# DG 20:1_20:3

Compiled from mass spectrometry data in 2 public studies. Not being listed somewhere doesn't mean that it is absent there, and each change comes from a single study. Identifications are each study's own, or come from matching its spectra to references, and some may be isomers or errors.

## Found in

- heart (Mus musculus) [1 study]
- liver (Mus musculus) [1 study]
- brain (Mus musculus) [1 study]